Zymomonas mobilis 2032 proteome response to lignocellulose-derived inhibitors during mid-glucose fermentation of synthetic hydrolysate

Concentrated plant biomass hydrolysates contain lignocellulose-derived inhibitors (phenolic amides, aromatic acids, furans and others) that slow microbial fermentation. Xylose-engineered Zymomonas mobilis 2032 was grown in bioreactors on a defined synthetic hydrolysate mimicking 9% glucan-loading AFEX corn stover hydrolysate, with or without 25 such inhibitors at hydrolysate-like concentrations. Both media were made equally hyperosmotic with non-fermentable cellobiose, and cells were compared when about half the glucose was consumed.

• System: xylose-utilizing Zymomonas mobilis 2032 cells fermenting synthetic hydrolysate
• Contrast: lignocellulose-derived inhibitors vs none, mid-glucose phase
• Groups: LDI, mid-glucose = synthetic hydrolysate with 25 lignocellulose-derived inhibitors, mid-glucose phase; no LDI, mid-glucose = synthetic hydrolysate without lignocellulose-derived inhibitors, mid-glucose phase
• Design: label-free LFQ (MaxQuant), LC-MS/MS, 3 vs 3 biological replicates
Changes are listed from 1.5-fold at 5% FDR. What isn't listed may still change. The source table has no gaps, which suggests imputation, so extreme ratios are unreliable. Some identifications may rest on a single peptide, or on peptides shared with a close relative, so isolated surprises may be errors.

Of 1581 proteins tested, 16 were higher and 26 lower in “LDI, mid-glucose” than in “no LDI, mid-glucose”.

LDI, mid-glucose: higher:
• ZMO0282 (MFP subunit of RND efflux system transporter) [4.6-fold]
• ZMO0283 (hydrophobe/amphiphile efflux-1 (HAE1) family RND efflux system transporter) [4.5-fold]
• ZMO0285 (NodT family RND efflux system outer membrane lipoprotein) [3.9-fold]
• ZMO2021 (DUF2474 domain-containing protein) [2.6-fold]
• cheA1 (CheA signal transduction histidine kinase) [2.2-fold]
• ZMO0156 (Uncharacterized protein) [1.9-fold]
• aspB (aspartate/methionine/tyrosine aminotransferase) [1.9-fold]
• ZMO1334 (polyisoprenoid-binding periplasmic YceI-like protein) [1.8-fold]
• cheB2 (response regulator receiver modulated CheB methylesterase) [1.7-fold]
• gnl (Gluconolactonase) [1.7-fold]
• ZMO0318 (short-chain dehydrogenase/reductase SDR) [1.7-fold]
• mcpA1 (methyl-accepting chemotaxis sensory transducer) [1.6-fold]
• nrdF (ribonucleotide-diphosphate reductase subunit beta) [1.6-fold]
• ZMO1400 (N-acetyltransferase domain-containing protein) [1.6-fold]
• ZMO1681 (Uncharacterized transporter ZMO1681) [1.6-fold]
• trpR (NAD(P)H dehydrogenase (quinone)) [1.5-fold]

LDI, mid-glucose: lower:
• ZMO0979 (TonB-dependent receptor) [5.1-fold]
• ZMO0252 (major intrinsic protein) [3.8-fold]
• tolC (TolC family type I secretion outer membrane protein) [3.7-fold]
• fhuE (outer membrane receptor for ferric iron uptake) [3.4-fold]
• hisC4 (histidinol-phosphate aminotransferase HisC) [2.9-fold]
• hlyD (HlyD family type I secretion membrane fusion protein) [2.9-fold]
• ZMO1522 (TonB-dependent receptor) [2.8-fold]
• ZMO0128 (TonB-dependent receptor) [2.7-fold]
• ZMOp39x027 (outermembrane autotransporter) [2.6-fold]
• ZMO0925 (cold-shock DNA-binding domain protein) [2.5-fold]
• cyaB (type I secretion system ATPase) [2.3-fold]
• ccmC (cytochrome C assembly protein CcmC/CycZ) [2.2-fold]
• ZMO1475 (TonB-dependent receptor plug domain) [2.1-fold]
• thiC (Phosphomethylpyrimidine synthase) [2-fold]
• pepX (S9 family peptidase) [2-fold]
• ZMO1265 (DUF1847 domain-containing protein) [1.8-fold]
• ZMO1009 (SapC family protein) [1.7-fold]
• hemH (Ferrochelatase) [1.7-fold]
• ZMO1174 (surface antigen (D15)) [1.7-fold]
• ZMO0787 (glucose-methanol-choline oxidoreductase) [1.6-fold]
• ZMO0145 (peptidase M28) [1.6-fold]
• grxB2 (glutaredoxin 2 GrxB family) [1.6-fold]
• ZMO0786 (Membrane bound FAD containing D-sorbitol dehydrogenase) [1.6-fold]
• ZMO0912 (DUF885 domain-containing protein) [1.6-fold]
• ZMO1055 (bifunctional diguanylate cyclase (GGDEF)/phosphodiesterase) [1.5-fold]
• mro (aldose 1-epimerase) [1.5-fold]

The three subunits of the ZMO0282–0285 RND-family efflux pump, a system linked to detoxification, rise about four-fold with inhibitors. The Type I secretion system made up of ZMO0252, TolC, HlyD and CyaB falls, together with several TonB-dependent outer membrane receptors including the ferric iron receptor FhuE. Chemotaxis proteins CheA1, CheB2 and McpA1 rise modestly.